# NCU10477 (Ubiquitin-conjugating enzyme E2), Neurospora crassa [A7UWM6]

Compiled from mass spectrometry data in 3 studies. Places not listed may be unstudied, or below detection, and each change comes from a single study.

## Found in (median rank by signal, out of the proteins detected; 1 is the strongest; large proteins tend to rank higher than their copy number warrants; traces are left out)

- cultured cells [#980 of 3200 (2 studies, 880 to 1100)]
- conidia [#1900 of 3600 (1 study)]
- mycelium [#2200 of 3600 (1 study)]